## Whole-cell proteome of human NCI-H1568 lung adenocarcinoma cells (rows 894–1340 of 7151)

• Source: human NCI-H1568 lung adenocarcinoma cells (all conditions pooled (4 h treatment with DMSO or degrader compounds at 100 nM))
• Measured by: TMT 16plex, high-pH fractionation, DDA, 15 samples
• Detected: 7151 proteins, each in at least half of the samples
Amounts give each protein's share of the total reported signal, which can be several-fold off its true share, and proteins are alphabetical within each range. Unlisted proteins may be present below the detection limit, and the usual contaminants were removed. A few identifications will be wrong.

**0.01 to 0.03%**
gene,protein_name
ABCF2,ATP-binding cassette sub-family F member 2
ADGRG6,Adhesion G-protein coupled receptor G6
ADSS2,Adenylosuccinate synthetase isozyme 2
AGPS,"Alkyldihydroxyacetonephosphate synthase, peroxisomal"
AHCYL1,S-adenosylhomocysteine hydrolase-like protein 1
AIMP2,Aminoacyl tRNA synthase complex-interacting multifunctional protein 2
AK2,"Adenylate kinase 2, mitochondrial"
AK3,"GTP:AMP phosphotransferase AK3, mitochondrial"
AKR1A1,Aldo-keto reductase family 1 member A1
ANKFY1,Rabankyrin-5
ANP32A,Acidic leucine-rich nuclear phosphoprotein 32 family member A
ANP32E,Acidic leucine-rich nuclear phosphoprotein 32 family member E
ANXA11,Annexin A11
ANXA7,Annexin A7
AP1B1,AP-1 complex subunit beta-1
AP2A2,AP-2 complex subunit alpha-2
AP2M1,AP-2 complex subunit mu
ARAP1,"Arf-GAP with Rho-GAP domain, ANK repeat and PH domain-containing protein 1"
ARFGAP2,ADP-ribosylation factor GTPase-activating protein 2
ARFGAP3,ADP-ribosylation factor GTPase-activating protein 3
ARHGAP1,Rho GTPase-activating protein 1
ARHGAP5,Rho GTPase-activating protein 5
ARHGDIA,Rho GDP-dissociation inhibitor 1
ARHGEF18,Rho guanine nucleotide exchange factor 18
ARHGEF7,Rho guanine nucleotide exchange factor 7
ARID1A,AT-rich interactive domain-containing protein 1A
ARMT1,Damage-control phosphatase ARMT1
ARPC3,Actin-related protein 2/3 complex subunit 3
ATL2,Atlastin-2
ATP13A1,Endoplasmic reticulum transmembrane helix translocase
ATP5PD,"ATP synthase peripheral stalk subunit d, mitochondrial"
ATP6V1C1,V-type proton ATPase subunit C 1
BAG6,Large proline-rich protein BAG6
BAIAP2,BAR/IMD domain-containing adapter protein 2
BAIAP2L1,BAR/IMD domain-containing adapter protein 2-like 1
BAZ1A,Bromodomain adjacent to zinc finger domain protein 1A
BMS1,Ribosome biogenesis protein BMS1 homolog
BOP1,Ribosome biogenesis protein BOP1
BSG,Basigin
BUB3,Mitotic checkpoint protein BUB3
CALB1,Calbindin
CAPZA1,F-actin-capping protein subunit alpha-1
CAT,Catalase
CCDC6,Coiled-coil domain-containing protein 6
CCDC86,Coiled-coil domain-containing protein 86
CD44,CD44 antigen
CDC40,Pre-mRNA-processing factor 17
CDC73,Parafibromin
CDCP1,CUB domain-containing protein 1
CDH1,Cadherin-1
CDH3,Cadherin-3
CDK11B,Cyclin-dependent kinase 11B
CDK6,Cyclin-dependent kinase 6
CIAPIN1,Anamorsin
CLASP1,CLIP-associating protein 1
CLINT1,Clathrin interactor 1
CMTR1,Cap-specific mRNA (nucleoside-2'-O-)-methyltransferase 1
CNN2,Calponin-2
CNP,"2',3'-cyclic-nucleotide 3'-phosphodiesterase"
COG2,Conserved oligomeric Golgi complex subunit 2
COPS4,COP9 signalosome complex subunit 4
CORO1B,Coronin-1B
COX4I1,"Cytochrome c oxidase subunit 4 isoform 1, mitochondrial"
CPSF3,Cleavage and polyadenylation specificity factor subunit 3
CRNKL1,Crooked neck-like protein 1
CRYZ,Quinone oxidoreductase
CS,"Citrate synthase, mitochondrial"
CSK,Tyrosine-protein kinase CSK
CSNK2A2,Casein kinase II subunit alpha'
CSTF3,Cleavage stimulation factor subunit 3
CUL2,Cullin-2
CUL3,Cullin-3
CUL5,Cullin-5
CUX1,Homeobox protein cut-like 1
CYB5R3,NADH-cytochrome b5 reductase 3
DBN1,Drebrin
DBNL,Drebrin-like protein
DBT,"Lipoamide acyltransferase component of branched-chain alpha-keto acid dehydrogenase complex, mitochondrial"
DCTN2,Dynactin subunit 2
DDX10,Probable ATP-dependent RNA helicase DDX10
DDX24,ATP-dependent RNA helicase DDX24
DDX54,ATP-dependent RNA helicase DDX54
DECR1,"2,4-dienoyl-CoA reductase [(3E)-enoyl-CoA-producing], mitochondrial"
DGKA,Diacylglycerol kinase alpha
DHX16,Pre-mRNA-splicing factor ATP-dependent RNA helicase DHX16
DHX36,ATP-dependent DNA/RNA helicase DHX36
DICER1,Endoribonuclease Dicer
DLAT,"Dihydrolipoyllysine-residue acetyltransferase component of pyruvate dehydrogenase complex, mitochondrial"
DLG5,Disks large homolog 5
DNAJA2,DnaJ homolog subfamily A member 2
DNAJB1,DnaJ homolog subfamily B member 1
DNAJB11,DnaJ homolog subfamily B member 11
DNAJC3,DnaJ homolog subfamily C member 3
DNM2,Dynamin-2
DNTTIP2,Deoxynucleotidyltransferase terminal-interacting protein 2
DPYSL2,Dihydropyrimidinase-related protein 2
DRG1,Developmentally-regulated GTP-binding protein 1
DSTN,Destrin
DYNC1I2,Cytoplasmic dynein 1 intermediate chain 2
DYNC1LI2,Cytoplasmic dynein 1 light intermediate chain 2
EBNA1BP2,Probable rRNA-processing protein EBP2
EFL1,Elongation factor-like GTPase 1
EIF2AK2,"Interferon-induced, double-stranded RNA-activated protein kinase"
EIF2B1,Translation initiation factor eIF2B subunit alpha
EIF3J,Eukaryotic translation initiation factor 3 subunit J
EIF3M,Eukaryotic translation initiation factor 3 subunit M
EIF4G3,Eukaryotic translation initiation factor 4 gamma 3
EMC1,ER membrane protein complex subunit 1
EPCAM,Epithelial cell adhesion molecule
EPS15L1,Epidermal growth factor receptor substrate 15-like 1
ERAP1,Endoplasmic reticulum aminopeptidase 1
ERBIN,Erbin
ERLIN2,Erlin-2
ESD,S-formylglutathione hydrolase
ESF1,ESF1 homolog
ETFA,"Electron transfer flavoprotein subunit alpha, mitochondrial"
ETFB,Electron transfer flavoprotein subunit beta
EXOC1,Exocyst complex component 1
EXOC4,Exocyst complex component 4
EXOC8,Exocyst complex component 8
FAM50A,Protein FAM50A
FARSA,Phenylalanine--tRNA ligase alpha subunit
FEN1,Flap endonuclease 1
FERMT1,Fermitin family homolog 1
FHL2,Four and a half LIM domains protein 2
FHOD1,FH1/FH2 domain-containing protein 1
FKBP10,Peptidyl-prolyl cis-trans isomerase FKBP10
FKBP15,FK506-binding protein 15
FKBP3,Peptidyl-prolyl cis-trans isomerase FKBP3
FLOT2,Flotillin-2
FUBP3,Far upstream element-binding protein 3
GAK,Cyclin-G-associated kinase
GALNT2,Polypeptide N-acetylgalactosaminyltransferase 2
GALNT6,Polypeptide N-acetylgalactosaminyltransferase 6
GCC2,GRIP and coiled-coil domain-containing protein 2
GFM1,"Elongation factor G, mitochondrial"
GIGYF2,GRB10-interacting GYF protein 2
GLO1,Lactoylglutathione lyase
GLRX3,Glutaredoxin-3
GNB1,Guanine nucleotide-binding protein G(I)/G(S)/G(T) subunit beta-1
GNL2,Nucleolar GTP-binding protein 2
GNL3,Guanine nucleotide-binding protein-like 3
GNPNAT1,Glucosamine 6-phosphate N-acetyltransferase
GOLGA2,Golgin subfamily A member 2
GOLGA5,Golgin subfamily A member 5
GOT1,"Aspartate aminotransferase, cytoplasmic"
GRHPR,Glyoxylate reductase/hydroxypyruvate reductase
GRPEL1,"GrpE protein homolog 1, mitochondrial"
GSS,Glutathione synthetase
GYS1,"Glycogen [starch] synthase, muscle"
H1-5,Histone H1.5
H2BC4/H2BC12/H2BC14/…,Histone H2B type 1-C/E/F/G/I
HADH,"Hydroxyacyl-coenzyme A dehydrogenase, mitochondrial"
HDAC1,Histone deacetylase 1
HEATR5B,HEAT repeat-containing protein 5B
HELZ2,3'-5' exoribonuclease HELZ2
HERC4,Probable E3 ubiquitin-protein ligase HERC4
HM13,Signal peptide peptidase
HMGCS1,"Hydroxymethylglutaryl-CoA synthase, cytoplasmic"
HNRNPA0,Heterogeneous nuclear ribonucleoprotein A0
HNRNPF,Heterogeneous nuclear ribonucleoprotein F
HNRNPH2,Heterogeneous nuclear ribonucleoprotein H2
HNRNPLL,Heterogeneous nuclear ribonucleoprotein L-like
HP1BP3,Heterochromatin protein 1-binding protein 3
HPRT1,Hypoxanthine-guanine phosphoribosyltransferase
HSD17B10,3-hydroxyacyl-CoA dehydrogenase type-2
HSD17B12,Very-long-chain 3-oxoacyl-CoA reductase
HSPA14,Heat shock 70 kDa protein 14
HSPE1-MOB4,"10 kDa heat shock protein, mitochondrial"
IDE,Insulin-degrading enzyme
IDH3A,"Isocitrate dehydrogenase [NAD] subunit alpha, mitochondrial"
ILK,Scaffold protein ILK
INTS3,Integrator complex subunit 3
IPO9,Importin-9
ITGA1,Integrin alpha-1
ITGAV,Integrin alpha-V
ITPRID2,Protein ITPRID2
ITSN2,Intersectin-2
KHDRBS1,"KH domain-containing, RNA-binding, signal transduction-associated protein 1"
KIF11,Kinesin-like protein KIF11
KIF15,Kinesin-like protein KIF15
KPNA2,Importin subunit alpha-1
KPNA3,Importin subunit alpha-4
LACTB2,Endoribonuclease LACTB2
LAMA3,Laminin subunit alpha-3
LAMA5,Laminin subunit alpha-5
LAMB1,Laminin subunit beta-1
LAMB3,Laminin subunit beta-3
LAMC1,Laminin subunit gamma-1
LAMC2,Laminin subunit gamma-2
LEMD3,Inner nuclear membrane protein Man1
LPCAT1,Lysophosphatidylcholine acyltransferase 1
LPP,Lipoma-preferred partner
LRPAP1,Alpha-2-macroglobulin receptor-associated protein
LRRC47,Leucine-rich repeat-containing protein 47
LUC7L2,Putative RNA-binding protein Luc7-like 2
LUZP1,Leucine zipper protein 1
MAGEA4,Melanoma-associated antigen 4
MAGOH/MAGOHB,Protein mago nashi homolog
MAN2A1,Alpha-mannosidase 2
MANF,Mesencephalic astrocyte-derived neurotrophic factor
MAP1S,Microtubule-associated protein 1S
MAP2K1,Dual specificity mitogen-activated protein kinase kinase 1
MAPK1,Mitogen-activated protein kinase 1
MAT2B,Methionine adenosyltransferase 2 subunit beta
MCMBP,Mini-chromosome maintenance complex-binding protein
MESD,LRP chaperone MESD
MICAL3,[F-actin]-monooxygenase MICAL3
MIF,Macrophage migration inhibitory factor
MISP,Mitotic interactor and substrate of PLK1
MLEC,Malectin
MOGS,Mannosyl-oligosaccharide glucosidase
MON2,Protein MON2 homolog
MPRIP,Myosin phosphatase Rho-interacting protein
MRE11,Double-strand break repair protein MRE11
MRTO4,mRNA turnover protein 4 homolog
MTA2,Metastasis-associated protein MTA2
MTOR,Serine/threonine-protein kinase mTOR
MYO18A,Unconventional myosin-XVIIIa
MYO1B,Unconventional myosin-Ib
NAA10,N-alpha-acetyltransferase 10
NAA25,"N-alpha-acetyltransferase 25, NatB auxiliary subunit"
NANS,N-acetylneuraminate-9-phosphate synthase
NAPA,Alpha-soluble NSF attachment protein
NAPRT,Nicotinate phosphoribosyltransferase
NBN,Nibrin
NCBP1,Nuclear cap-binding protein subunit 1
NCOR2,Nuclear receptor corepressor 2
NF1,Neurofibromin
NFKB1,Nuclear factor NF-kappa-B p105 subunit
NIFK,MKI67 FHA domain-interacting nucleolar phosphoprotein
NIT2,Omega-amidase NIT2
NLN,"Neurolysin, mitochondrial"
NMT1,Glycylpeptide N-tetradecanoyltransferase 1
NOC2L,Nucleolar complex protein 2 homolog
NOP14,Nucleolar protein 14
NOP9,Nucleolar protein 9
NPLOC4,Nuclear protein localization protein 4 homolog
NSDHL,"Sterol-4-alpha-carboxylate 3-dehydrogenase, decarboxylating"
NSFL1C,NSFL1 cofactor p47
NT5E,5'-nucleotidase
NUCB1,Nucleobindin-1
NUCB2,Nucleobindin-2
NUDT21,Cleavage and polyadenylation specificity factor subunit 5
NUP188,Nucleoporin NUP188
NUTF2,Nuclear transport factor 2
NVL,Nuclear valosin-containing protein-like
OGDH,2-oxoglutarate dehydrogenase complex component E1
OSBP,Oxysterol-binding protein 1
OTUB1,Ubiquitin thioesterase OTUB1
PACSIN2,Protein kinase C and casein kinase substrate in neurons protein 2
PAFAH1B1,Platelet-activating factor acetylhydrolase IB subunit beta
PAK1IP1,p21-activated protein kinase-interacting protein 1
PCID2,PCI domain-containing protein 2
PCMT1,Protein-L-isoaspartate(D-aspartate) O-methyltransferase
PCYOX1,Prenylcysteine oxidase 1
PDCD5,Programmed cell death protein 5
PDCD6,Programmed cell death protein 6
PDXDC1,Pyridoxal-dependent decarboxylase domain-containing protein 1
PEBP1,Phosphatidylethanolamine-binding protein 1
PES1,Pescadillo homolog
PFAS,Phosphoribosylformylglycinamidine synthase
PFKL,"ATP-dependent 6-phosphofructokinase, liver type"
PFKM,"ATP-dependent 6-phosphofructokinase, muscle type"
PGM3,Phosphoacetylglucosamine mutase
PI4KA,Phosphatidylinositol 4-kinase alpha
PIK3C2A,Phosphatidylinositol 4-phosphate 3-kinase C2 domain-containing subunit alpha
PITPNA,Phosphatidylinositol transfer protein alpha isoform
PITPNB,Phosphatidylinositol transfer protein beta isoform
PKN2,Serine/threonine-protein kinase N2
PKP3,Plakophilin-3
PLAA,Phospholipase A-2-activating protein
PLCB3,"1-phosphatidylinositol 4,5-bisphosphate phosphodiesterase beta-3"
PLOD1,"Procollagen-lysine,2-oxoglutarate 5-dioxygenase 1"
PLOD2,"Procollagen-lysine,2-oxoglutarate 5-dioxygenase 2"
PLOD3,Multifunctional procollagen lysine hydroxylase and glycosyltransferase LH3
PLS1,Plastin-1
PNPT1,"Polyribonucleotide nucleotidyltransferase 1, mitochondrial"
POGLUT3,Protein O-glucosyltransferase 3
POLD1,DNA polymerase delta catalytic subunit
POP1,Ribonucleases P/MRP protein subunit POP1
PPFIA1,Liprin-alpha-1
PPFIBP1,Liprin-beta-1
PPIL4,Peptidyl-prolyl cis-trans isomerase-like 4
PPM1G,Protein phosphatase 1G
PPP2CA,Serine/threonine-protein phosphatase 2A catalytic subunit alpha isoform
PPP4R3A,Serine/threonine-protein phosphatase 4 regulatory subunit 3A
PPP6R3,Serine/threonine-protein phosphatase 6 regulatory subunit 3
PRDX4,Peroxiredoxin-4
PRDX5,"Peroxiredoxin-5, mitochondrial"
PRKAA1,5'-AMP-activated protein kinase catalytic subunit alpha-1
PRKAG1,5'-AMP-activated protein kinase subunit gamma-1
PRKAR2A,cAMP-dependent protein kinase type II-alpha regulatory subunit
PRMT3,Protein arginine N-methyltransferase 3
PRMT5,Protein arginine N-methyltransferase 5
PRP4K,Serine/threonine-protein kinase PRP4 homolog
PRPS2,Ribose-phosphate pyrophosphokinase 2
PSAT1,Phosphoserine aminotransferase
PSMA4,Proteasome subunit alpha type-4
PSMB5,Proteasome subunit beta type-5
PSMB7,Proteasome subunit beta type-7
PSMD14,26S proteasome non-ATPase regulatory subunit 14
PSMD5,26S proteasome non-ATPase regulatory subunit 5
PSME3,Proteasome activator complex subunit 3
PSME4,Proteasome activator complex subunit 4
PTGFRN,Prostaglandin F2 receptor negative regulator
PTGR1,Prostaglandin reductase 1
PTPN23,Tyrosine-protein phosphatase non-receptor type 23
PUS7,Pseudouridylate synthase 7 homolog
PWP2,Periodic tryptophan protein 2 homolog
RAB10,Ras-related protein Rab-10
RAB11FIP1,Rab11 family-interacting protein 1
RAB14,Ras-related protein Rab-14
RAB1A,Ras-related protein Rab-1A
RAB2A,Ras-related protein Rab-2A
RAB3GAP1,Rab3 GTPase-activating protein catalytic subunit
RAB5C,Ras-related protein Rab-5C
RAB8A,Ras-related protein Rab-8A
RABGAP1,Rab GTPase-activating protein 1
RACGAP1,Rac GTPase-activating protein 1
RAD23B,UV excision repair protein RAD23 homolog B
RAE1,mRNA export factor RAE1
RALY,RNA-binding protein Raly
RB1,Retinoblastoma-associated protein
RBM12,RNA-binding protein 12
RBM39,RNA-binding protein 39
RBM4,RNA-binding protein 4
RBM47,RNA-binding protein 47
RBM6,RNA-binding protein 6
RCC1,Regulator of chromosome condensation
RCN2,Reticulocalbin-2
RFC4,Replication factor C subunit 4
RHOA,Transforming protein RhoA
RNF20,E3 ubiquitin-protein ligase BRE1A
RNF40,E3 ubiquitin-protein ligase BRE1B
RNH1,Ribonuclease inhibitor
RO60,RNA-binding protein RO60
RPAP3,RNA polymerase II-associated protein 3
RPL12,Large ribosomal subunit protein uL11
RPL13,Large ribosomal subunit protein eL13
RPL13A,Large ribosomal subunit protein uL13
RPL14,Large ribosomal subunit protein eL14
RPL15,Large ribosomal subunit protein eL15
RPL18A,Large ribosomal subunit protein eL20
RPL19,Large ribosomal subunit protein eL19
RPL21,Large ribosomal subunit protein eL21
RPL23A,Large ribosomal subunit protein uL23
RPL27,Large ribosomal subunit protein eL27
RPL31,Large ribosomal subunit protein eL31
RPL34,Large ribosomal subunit protein eL34
RPL35,Large ribosomal subunit protein uL29
RPL38,Large ribosomal subunit protein eL38
RPRD2,Regulation of nuclear pre-mRNA domain-containing protein 2
RPS12,Small ribosomal subunit protein eS12
RPS16,Small ribosomal subunit protein uS9
RPS21,Small ribosomal subunit protein eS21
RPS25,Small ribosomal subunit protein eS25
RPS7,Small ribosomal subunit protein eS7
RPS8,Small ribosomal subunit protein eS8
RRS1,Ribosome biogenesis regulatory protein homolog
RSF1,Remodeling and spacing factor 1
RTRAF,"RNA transcription, translation and transport factor protein"
SAP18,Histone deacetylase complex subunit SAP18
SARS1,"Serine--tRNA ligase, cytoplasmic"
SEC23A,Protein transport protein Sec23A
SEC23IP,SEC23-interacting protein
SET/SETSIP,Protein SET
SF1,Splicing factor 1
SF3A3,Splicing factor 3A subunit 3
SH2D4A,SH2 domain-containing protein 4A
SH3GL1,Endophilin-A2
SKIC3,Superkiller complex protein 3
SLC25A5,ADP/ATP translocase 2
SLC4A1AP,Kanadaptin
SNRPA,U1 small nuclear ribonucleoprotein A
SNRPB/SNRPN,Small nuclear ribonucleoprotein-associated proteins B and B'
SNRPD2,Small nuclear ribonucleoprotein Sm D2
SNRPD3,Small nuclear ribonucleoprotein Sm D3
SNW1,SNW domain-containing protein 1
SP100,Nuclear autoantigen Sp-100
SPATS2L,SPATS2-like protein
SPINT1,Kunitz-type protease inhibitor 1
SRM,Spermidine synthase
SRPRB,Signal recognition particle receptor subunit beta
SSRP1,FACT complex subunit SSRP1
STAT1,Signal transducer and activator of transcription 1-alpha/beta
STK24,Serine/threonine-protein kinase 24
STK3,Serine/threonine-protein kinase 3
STMN1,Stathmin
STRBP,Spermatid perinuclear RNA-binding protein
STRIP1,Striatin-interacting protein 1
STRN,Striatin
STT3A,Dolichyl-diphosphooligosaccharide--protein glycosyltransferase subunit STT3A
STXBP3,Syntaxin-binding protein 3
SUCLA2,"Succinate--CoA ligase [ADP-forming] subunit beta, mitochondrial"
SUGT1,Protein SGT1 homolog
SYAP1,Synapse-associated protein 1
TARDBP,TAR DNA-binding protein 43
TCEA1,Transcription elongation factor A protein 1
THOC1,THO complex subunit 1
THUMPD1,THUMP domain-containing protein 1
TIMM44,Mitochondrial import inner membrane translocase subunit TIM44
TKFC,Triokinase/FMN cyclase
TMX1,Thioredoxin-related transmembrane protein 1
TOMM70,Mitochondrial import receptor subunit TOM70
TPD52,Tumor protein D52
TPD52L2,Tumor protein D54
TPX2,Targeting protein for Xklp2
TRIM33,E3 ubiquitin-protein ligase TRIM33
TRMT6,tRNA (adenine(58)-N(1))-methyltransferase non-catalytic subunit TRM6
TSR1,Pre-rRNA-processing protein TSR1 homolog
TUBGCP2,Gamma-tubulin complex component 2
TXLNA,Alpha-taxilin
U2AF2,Splicing factor U2AF 65 kDa subunit
UAP1,UDP-N-acetylhexosamine pyrophosphorylase
UBE2I,SUMO-conjugating enzyme UBC9
UBE2L3/UBE2L5,Ubiquitin-conjugating enzyme E2 L3
UBE2N/UBE2NL,Ubiquitin-conjugating enzyme E2 N
UBE4A,Ubiquitin conjugation factor E4 A
UHRF1,E3 ubiquitin-protein ligase UHRF1
UQCRC1,"Cytochrome b-c1 complex subunit 1, mitochondrial"
URB1,Nucleolar pre-ribosomal-associated protein 1
USP10,Ubiquitin carboxyl-terminal hydrolase 10
UTP15,U3 small nucleolar RNA-associated protein 15 homolog
UTP4,U3 small nucleolar RNA-associated protein 4 homolog
VAPB,Vesicle-associated membrane protein-associated protein B/C
VASP,Vasodilator-stimulated phosphoprotein
VPS4A,Vacuolar protein sorting-associated protein 4A
VWA5A,von Willebrand factor A domain-containing protein 5A
VWA8,von Willebrand factor A domain-containing protein 8
WASHC2A,WASH complex subunit 2A
WASHC5,WASH complex subunit 5
WBP11,WW domain-binding protein 11
WDHD1,WD repeat and HMG-box DNA-binding protein 1
WDR11,WD repeat-containing protein 11
WDR12,Ribosome biogenesis protein WDR12
WDR36,WD repeat-containing protein 36
WDR43,WD repeat-containing protein 43
WDR75,WD repeat-containing protein 75
WFS1,Wolframin
XAB2,Pre-mRNA-splicing factor SYF1
XPNPEP1,Xaa-Pro aminopeptidase 1
YBX1,Y-box-binding protein 1
YKT6,Synaptobrevin homolog YKT6
YWHAG,14-3-3 protein gamma
ZCCHC8,Zinc finger CCHC domain-containing protein 8
ZMPSTE24,CAAX prenyl protease 1 homolog